PIG-K (Putative GPI-anchor transamidase), Drosophila melanogaster

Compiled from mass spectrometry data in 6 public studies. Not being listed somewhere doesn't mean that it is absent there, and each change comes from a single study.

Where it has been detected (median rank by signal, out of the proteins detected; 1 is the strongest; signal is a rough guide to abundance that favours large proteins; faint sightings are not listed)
• S2R+ cells: rank 2800 of 4200 (1 study)
• testis: rank 3400 of 5700 (1 study)
• head: rank 3700 of 5800 (2 studies, 3200 to 4200)
• prepupa: rank 4500 of 6900 (1 study)

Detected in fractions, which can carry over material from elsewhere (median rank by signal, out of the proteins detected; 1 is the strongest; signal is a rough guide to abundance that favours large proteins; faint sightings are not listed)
• Kc167 cells, nucleus: rank 860 of 3600 (1 study)